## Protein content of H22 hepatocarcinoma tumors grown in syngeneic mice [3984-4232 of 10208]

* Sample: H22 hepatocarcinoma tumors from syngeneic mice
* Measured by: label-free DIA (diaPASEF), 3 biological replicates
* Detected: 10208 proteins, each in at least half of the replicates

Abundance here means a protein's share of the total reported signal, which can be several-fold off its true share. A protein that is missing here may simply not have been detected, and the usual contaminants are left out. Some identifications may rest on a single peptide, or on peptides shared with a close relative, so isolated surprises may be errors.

3984. Large ribosomal subunit protein uL16m (Mrpl16) — 22 ppm
3985. Interferon regulatory factor 2-binding protein 1 (Irf2bp1) — 22 ppm
3986. Conserved oligomeric Golgi complex subunit 2 (Cog2) — 22 ppm
3987. Zinc finger Ran-binding domain-containing protein 2 (Zranb2) — 22 ppm
3988. Sphingomyelin phosphodiesterase 4 (Smpd4) — 22 ppm
3989. Ig lambda-1 chain V region (P01723) — 22 ppm
3990. Ribonuclease H2 subunit A (Rnaseh2a) — 22 ppm
3991. Proton-activated chloride channel (Pacc1) — 22 ppm
3992. Caspase recruitment domain-containing protein 19 (Card19) — 22 ppm
3993. Protein cereblon (Crbn) — 22 ppm
3994. Zinc transporter ZIP6 (Slc39a6) — 22 ppm
3995. Rho GTPase-activating protein 29 (Arhgap29) — 22 ppm
3996. 26S proteasome non-ATPase regulatory subunit 10 (Psmd10) — 22 ppm
3997. Sorting nexin-7 (Snx7) — 22 ppm
3998. Torsin-1A-interacting protein 2 (Tor1aip2) — 22 ppm
3999. Thrombospondin-3 (Thbs3) — 22 ppm
4000. Translocating chain-associated membrane protein 2 (Tram2) — 22 ppm
4001. Acyl-CoA-binding domain-containing protein 6 (Acbd6) — 22 ppm
4002. Cyclin-dependent kinase 4 inhibitor C (Cdkn2c) — 21 ppm
4003. Protein transport protein Sec16A (Sec16a) — 21 ppm
4004. Mediator of RNA polymerase II transcription subunit 30 (Med30) — 21 ppm
4005. Proline-serine-threonine phosphatase-interacting protein 1 (Pstpip1) — 21 ppm
4006. E3 ubiquitin-protein ligase RNF123 (Rnf123) — 21 ppm
4007. Myeloid differentiation primary response protein MyD88 (Myd88) — 21 ppm
4008. Vam6/Vps39-like protein (Vps39) — 21 ppm
4009. ATP-binding cassette sub-family F member 3 (Abcf3) — 21 ppm
4010. Rod cGMP-specific 3',5'-cyclic phosphodiesterase subunit beta (Pde6b) — 21 ppm
4011. Phosphatidylinositol 4-phosphate 5-kinase type-1 alpha (Pip5k1a) — 21 ppm
4012. Large ribosomal subunit protein mL62 (Mrpl58) — 21 ppm
4013. Protein HIRA (Hira) — 21 ppm
4014. Structural maintenance of chromosomes protein 5 (Smc5) — 21 ppm
4015. Ribonucleoside-diphosphate reductase subunit M2 B (Rrm2b) — 21 ppm
4016. Cytochrome c oxidase assembly protein COX20, mitochondrial (Cox20) — 21 ppm
4017. Ras and Rab interactor 3 (Rin3) — 21 ppm
4018. SPRY domain-containing protein 4 (Spryd4) — 21 ppm
4019. Bifunctional UDP-N-acetylglucosamine 2-epimerase/N-acetylmannosamine kinase (Gne) — 21 ppm
4020. Probable ATP-dependent RNA helicase DDX52 (Ddx52) — 21 ppm
4021. Catenin alpha-1 (Ctnna1) — 21 ppm
4022. NEDD8 ultimate buster 1 (Nub1) — 21 ppm
4023. Zinc finger protein 800 (Znf800) — 21 ppm
4024. Serine/threonine-protein kinase B-raf (Braf) — 21 ppm
4025. DNA replication complex GINS protein PSF2 (Gins2) — 21 ppm
4026. Vacuolar fusion protein CCZ1 homolog (Ccz1) — 21 ppm
4027. Proline-rich AKT1 substrate 1 (Akt1s1) — 21 ppm
4028. Casein kinase I isoform gamma-3 (Csnk1g3) — 21 ppm
4029. DNA dC->dU-editing enzyme APOBEC-3 (Apobec3) — 21 ppm
4030. Laminin subunit alpha-5 (Lama5) — 21 ppm
4031. CD48 antigen (Cd48) — 21 ppm
4032. Small ribosomal subunit protein mS33 (Mrps33) — 21 ppm
4033. Perilipin-4 (Plin4) — 21 ppm
4034. Nucleoredoxin (Nxn) — 21 ppm
4035. 3-keto-steroid reductase/17-beta-hydroxysteroid dehydrogenase 7 (Hsd17b7) — 21 ppm
4036. RWD domain-containing protein 1 (Rwdd1) — 21 ppm
4037. C-type lectin domain family 7 member A (Clec7a) — 21 ppm
4038. 2-oxoisovalerate dehydrogenase subunit beta, mitochondrial (Bckdhb) — 21 ppm
4039. Lymphocyte antigen 6G (Ly6g) — 21 ppm
4040. Dual specificity protein phosphatase 3 (Dusp3) — 21 ppm
4041. Nuclear factor 1 C-type (Nfic) — 21 ppm
4042. Mitochondrial calcium uniporter regulator 1 (Mcur1) — 21 ppm
4043. Chromodomain-helicase-DNA-binding protein 1 (Chd1) — 21 ppm
4044. C-C motif chemokine 8 (Ccl8) — 21 ppm
4045. mRNA export factor GLE1 (Gle1) — 21 ppm
4046. Integral membrane protein 2B (Itm2b) — 21 ppm
4047. Transcription factor AP-2-alpha (Tfap2a) — 21 ppm
4048. 1,5-anhydro-D-fructose reductase (Akr1e2) — 21 ppm
4049. Gamma-glutamylcyclotransferase (Ggct) — 21 ppm
4050. SR-related and CTD-associated factor 4 (Scaf4) — 21 ppm
4051. High affinity copper uptake protein 1 (Slc31a1) — 21 ppm
4052. Transcription factor Sp1 (Sp1) — 21 ppm
4053. Microfibrillar-associated protein 1A (Mfap1a/Mfap1b) — 21 ppm
4054. Translation machinery-associated protein 16 (Tma16) — 21 ppm
4055. Serine/threonine-protein kinase PRP4 homolog (Prp4k) — 21 ppm
4056. Retinoic acid receptor responder protein 2 (Rarres2) — 21 ppm
4057. Vinexin (Sorbs3) — 21 ppm
4058. Transmembrane and coiled-coil domains protein 2 (Tmcc2) — 21 ppm
4059. Serine/threonine-protein phosphatase 6 regulatory subunit 1 (Ppp6r1) — 21 ppm
4060. Leucine-rich repeat-containing protein 20 (Lrrc20) — 21 ppm
4061. Claudin domain-containing protein 1 (Cldnd1) — 21 ppm
4062. Inactive tyrosine-protein kinase PEAK1 (Peak1) — 21 ppm
4063. Rho GTPase-activating protein 6 (Arhgap6) — 21 ppm
4064. Lysosomal thioesterase PPT2 (Ppt2) — 21 ppm
4065. Calcium/calmodulin-dependent protein kinase type 1 (Camk1) — 21 ppm
4066. Small ubiquitin-related modifier 3 (Sumo3) — 21 ppm
4067. LETM1 domain-containing protein 1 (Letmd1) — 21 ppm
4068. Syntaxin-6 (Stx6) — 21 ppm
4069. Bridging integrator 2 (Bin2) — 21 ppm
4070. Mannose-6-phosphate isomerase (Mpi) — 21 ppm
4071. CWF19-like protein 1 (Cwf19l1) — 21 ppm
4072. Secretory carrier-associated membrane protein 1 (Scamp1) — 21 ppm
4073. Dual specificity mitogen-activated protein kinase kinase 3 (Map2k3) — 21 ppm
4074. Ribonuclease P protein subunit p25-like protein (Rpp25l) — 21 ppm
4075. PCI domain-containing protein 2 (Pcid2) — 21 ppm
4076. DNA methyltransferase 1-associated protein 1 (Dmap1) — 21 ppm
4077. Late secretory pathway protein AVL9 homolog (Avl9) — 21 ppm
4078. CCR4-NOT transcription complex subunit 11 (Cnot11) — 21 ppm
4079. Lysine-specific demethylase 2A (Kdm2a) — 21 ppm
4080. Coiled-coil and C2 domain-containing protein 1B (Cc2d1b) — 21 ppm
4081. MORC family CW-type zinc finger protein 3 (Morc3) — 21 ppm
4082. Endoplasmic reticulum lectin 1 (Erlec1) — 21 ppm
4083. 1-acyl-sn-glycerol-3-phosphate acyltransferase epsilon (Agpat5) — 21 ppm
4084. Ephrin type-B receptor 4 (Ephb4) — 21 ppm
4085. Transcription initiation factor TFIID subunit 9 (Taf9) — 21 ppm
4086. Large ribosomal subunit protein eL37 (Rpl37) — 21 ppm
4087. Adenylate kinase isoenzyme 6 (Ak6) — 21 ppm
4088. Guanine nucleotide exchange factor MSS4 (Rabif) — 21 ppm
4089. Transmembrane protein 168 (Tmem168) — 21 ppm
4090. Mitotic spindle assembly checkpoint protein MAD1 (Mad1l1) — 20 ppm
4091. Prostaglandin G/H synthase 1 (Ptgs1) — 20 ppm
4092. G patch domain-containing protein 11 (Gpatch11) — 20 ppm
4093. Phospholipid scramblase 3 (Plscr3) — 20 ppm
4094. Lysosomal acid lipase/cholesteryl ester hydrolase (Lipa) — 20 ppm
4095. Derlin-2 (Derl2) — 20 ppm
4096. LanC-like protein 2 (Lancl2) — 20 ppm
4097. Conserved oligomeric Golgi complex subunit 4 (Cog4) — 20 ppm
4098. Alanine--tRNA ligase, mitochondrial (Aars2) — 20 ppm
4099. Collagen alpha-2(IV) chain (Col4a2) — 20 ppm
4100. Inhibitor of nuclear factor kappa-B kinase-interacting protein (Ikbip) — 20 ppm
4101. Exocyst complex component 8 (Exoc8) — 20 ppm
4102. Intraflagellar transport protein 74 homolog (Ift74) — 20 ppm
4103. DmX-like protein 1 (Dmxl1) — 20 ppm
4104. Arf-GAP domain and FG repeat-containing protein 2 (Agfg2) — 20 ppm
4105. ATP-binding cassette sub-family D member 1 (Abcd1) — 20 ppm
4106. Nuclease EXOG, mitochondrial (Exog) — 20 ppm
4107. Pyrin and HIN domain-containing protein 1 (Pyhin1) — 20 ppm
4108. N-alpha-acetyltransferase 30 (Naa30) — 20 ppm
4109. Carboxypeptidase N catalytic chain (Cpn1) — 20 ppm
4110. Calcium-binding protein 39-like (Cab39l) — 20 ppm
4111. E3 SUMO-protein ligase PIAS2 (Pias2) — 20 ppm
4112. Ufm1-specific protease 2 (Ufsp2) — 20 ppm
4113. Nuclear factor 1 X-type (Nfix) — 20 ppm
4114. Protein C-mannosyl-transferase DPY19L1 (Dpy19l1) — 20 ppm
4115. Acetyl-coenzyme A transporter 1 (Slc33a1) — 20 ppm
4116. G-protein-signaling modulator 3 (Gpsm3) — 20 ppm
4117. CDKN2AIP N-terminal-like protein (Cdkn2aipnl) — 20 ppm
4118. Complement C1r-A subcomponent (C1ra) — 20 ppm
4119. Dedicator of cytokinesis protein 7 (Dock7) — 20 ppm
4120. Bromodomain-containing protein 3 (Brd3) — 20 ppm
4121. Mitochondrial 10-formyltetrahydrofolate dehydrogenase (Aldh1l2) — 20 ppm
4122. DnaJ homolog subfamily B member 12 (Dnajb12) — 20 ppm
4123. Epoxide hydrolase 1 (Ephx1) — 20 ppm
4124. Choline-phosphate cytidylyltransferase A (Pcyt1a) — 20 ppm
4125. EGF-containing fibulin-like extracellular matrix protein 1 (Efemp1) — 20 ppm
4126. E3 ubiquitin-protein ligase ZNF598 (Znf598) — 20 ppm
4127. Phosphatidylinositol 3,4,5-trisphosphate 5-phosphatase 2 (Inppl1) — 20 ppm
4128. Gamma-aminobutyric acid receptor-associated protein (Gabarap) — 20 ppm
4129. F-box only protein 4 (Fbxo4) — 20 ppm
4130. Evolutionarily conserved signaling intermediate in Toll pathway, mitochondrial (Ecsit) — 20 ppm
4131. Phosphatidylinositol 3-kinase catalytic subunit type 3 (Pik3c3) — 20 ppm
4132. Echinoderm microtubule-associated protein-like 4 (Eml4) — 20 ppm
4133. Rab11 family-interacting protein 5 (Rab11fip5) — 20 ppm
4134. Thromboxane-A synthase (Tbxas1) — 20 ppm
4135. 2-aminoethanethiol dioxygenase (Ado) — 20 ppm
4136. Ribosome-releasing factor 2, mitochondrial (Gfm2) — 20 ppm
4137. Glucose-6-phosphate exchanger SLC37A2 (Slc37a2) — 20 ppm
4138. Protein kinase C iota type (Prkci) — 20 ppm
4139. Cyclin-dependent kinases regulatory subunit 2 (Cks2) — 20 ppm
4140. PHD finger protein 14 (Phf14) — 20 ppm
4141. Carboxypeptidase B2 (Cpb2) — 20 ppm
4142. Galactose mutarotase (Galm) — 20 ppm
4143. Tripeptidyl-peptidase 1 (Tpp1) — 20 ppm
4144. Troponin T, fast skeletal muscle (Tnnt3) — 20 ppm
4145. Nucleus accumbens-associated protein 1 (Nacc1) — 20 ppm
4146. Geranylgeranyl pyrophosphate synthase (Ggps1) — 20 ppm
4147. Phosphatidate cytidylyltransferase 2 (Cds2) — 20 ppm
4148. Trafficking protein particle complex subunit 12 (Trappc12) — 20 ppm
4149. DDB1- and CUL4-associated factor 10 (Dcaf10) — 20 ppm
4150. Myotubularin-related protein 12 (Mtmr12) — 20 ppm
4151. Huntingtin-interacting protein 1 (Hip1) — 20 ppm
4152. 5'-AMP-activated protein kinase subunit beta-1 (Prkab1) — 20 ppm
4153. RNA polymerase-associated protein CTR9 homolog (Ctr9) — 20 ppm
4154. Signal transducer and activator of transcription 5B (Stat5b) — 20 ppm
4155. Maleylacetoacetate isomerase (Gstz1) — 20 ppm
4156. UPF0688 protein C1orf174 homolog (Q80WR5) — 20 ppm
4157. Transmembrane anterior posterior transformation protein 1 (Tapt1) — 20 ppm
4158. Sorbin and SH3 domain-containing protein 1 (Sorbs1) — 20 ppm
4159. Proteasome assembly chaperone 4 (Psmg4) — 20 ppm
4160. Mediator of RNA polymerase II transcription subunit 20 (Med20) — 20 ppm
4161. Probable helicase senataxin (Setx) — 20 ppm
4162. G2/mitotic-specific cyclin-B1 (Ccnb1) — 20 ppm
4163. Protein argonaute-1 (Ago1) — 20 ppm
4164. Transforming growth factor beta-1 proprotein (Tgfb1) — 20 ppm
4165. Ubiquitin-conjugating enzyme E2 B (Ube2b) — 20 ppm
4166. TBC1 domain family member 10A (Tbc1d10a) — 20 ppm
4167. Integrator complex subunit 4 (Ints4) — 20 ppm
4168. Tryptase beta-2 (Tpsb2) — 20 ppm
4169. Leucine-rich repeat and WD repeat-containing protein 1 (LRWD1) — 20 ppm
4170. Protein O-GlcNAcase (Oga) — 20 ppm
4171. Bisphosphoglycerate mutase (Bpgm) — 20 ppm
4172. CKLF-like MARVEL transmembrane domain-containing protein 3 (Cmtm3) — 20 ppm
4173. tRNA-dihydrouridine(47) synthase [NAD(P)(+)]-like (Dus3l) — 20 ppm
4174. Ubiquitin-associated domain-containing protein 2 (Ubac2) — 20 ppm
4175. Transcription initiation factor IIA subunit 2 (Gtf2a2) — 20 ppm
4176. Kelch-like ECH-associated protein 1 (Keap1) — 20 ppm
4177. Mitogen-activated protein kinase kinase kinase kinase 5 (Map4k5) — 20 ppm
4178. Unconventional myosin-IXb (Myo9b) — 20 ppm
4179. Regulatory-associated protein of mTOR (Rptor) — 20 ppm
4180. Actin-histidine N-methyltransferase (Setd3) — 20 ppm
4181. Gamma-secretase subunit PEN-2 (Psenen) — 20 ppm
4182. COMM domain-containing protein 1 (Commd1) — 20 ppm
4183. Prostacyclin synthase (Ptgis) — 20 ppm
4184. Protein HTATIP2 (Htatip2) — 20 ppm
4185. Diphthine methyl ester synthase (Dph5) — 20 ppm
4186. Active breakpoint cluster region-related protein (Abr) — 20 ppm
4187. Homologous-pairing protein 2 homolog (Psmc3ip) — 20 ppm
4188. Surfeit locus protein 1 (Surf1) — 20 ppm
4189. Cytosolic phospholipase A2 (Pla2g4a) — 20 ppm
4190. Retrovirus-related Env polyprotein from Fv-4 locus (Fv4) — 20 ppm
4191. R3H domain-containing protein 2 (R3hdm2) — 20 ppm
4192. Kinesin-like protein KIF23 (Kif23) — 20 ppm
4193. Dymeclin (Dym) — 20 ppm
4194. Palmitoyl-protein thioesterase ABHD10, mitochondrial (Abhd10) — 20 ppm
4195. Transcription factor Sp3 (Sp3) — 20 ppm
4196. FMR1-interacting protein NUFIP2 (Nufip2) — 20 ppm
4197. rRNA methyltransferase 1, mitochondrial (Mrm1) — 19 ppm
4198. Inositol 1,4,5-trisphosphate receptor-interacting protein (Itprip) — 19 ppm
4199. Hormone-sensitive lipase (Lipe) — 19 ppm
4200. Condensin-2 complex subunit G2 (Ncapg2) — 19 ppm
4201. Signal recognition particle 19 kDa protein (Srp19) — 19 ppm
4202. Trafficking protein particle complex subunit 2 (Trappc2) — 19 ppm
4203. Protein DPCD (Dpcd) — 19 ppm
4204. LHFPL tetraspan subfamily member 6 protein (Lhfpl6) — 19 ppm
4205. BCAS3 microtubule associated cell migration factor (Bcas3) — 19 ppm
4206. Septin-10 (Septin10) — 19 ppm
4207. Neutrophil collagenase (Mmp8) — 19 ppm
4208. DNA ligase 3 (Lig3) — 19 ppm
4209. Structural maintenance of chromosomes protein 6 (Smc6) — 19 ppm
4210. Complement component C1q receptor (Cd93) — 19 ppm
4211. SH3 and PX domain-containing protein 2B (Sh3pxd2b) — 19 ppm
4212. Mitochondrial import inner membrane translocase subunit Tim17-A (Timm17a) — 19 ppm
4213. Ribonuclease P protein subunit p29 (Pop4) — 19 ppm
4214. Interferon-activable protein 205-A (Ifi205a) — 19 ppm
4215. Polyunsaturated fatty acid 5-lipoxygenase (Alox5) — 19 ppm
4216. TBC1 domain family member 8B (Tbc1d8b) — 19 ppm
4217. Integrin alpha-1 (Itga1) — 19 ppm
4218. Lanosterol synthase (Lss) — 19 ppm
4219. Dihydroxyacetone phosphate acyltransferase (Gnpat) — 19 ppm
4220. CDK-activating kinase assembly factor MAT1 (Mnat1) — 19 ppm
4221. PH-interacting protein (Phip) — 19 ppm
4222. Peroxisomal acyl-coenzyme A oxidase 3 (Acox3) — 19 ppm
4223. Protein ITPRID2 (Itprid2) — 19 ppm
4224. Coiled-coil domain-containing protein 134 (Ccdc134) — 19 ppm
4225. Pogo transposable element with ZNF domain (Pogz) — 19 ppm
4226. Piwi-like protein 4 (Piwil4) — 19 ppm
4227. Lethal(2) giant larvae protein homolog 1 (Llgl1) — 19 ppm
4228. Polycomb protein Suz12 (Suz12) — 19 ppm
4229. Protein phosphatase 1 regulatory subunit 12B (Ppp1r12b) — 19 ppm
4230. Fasciculation and elongation protein zeta-2 (Fez2) — 19 ppm
4231. Rab GTPase-binding effector protein 1 (Rabep1) — 19 ppm
4232. Zinc finger protein 462 (Znf462) — 19 ppm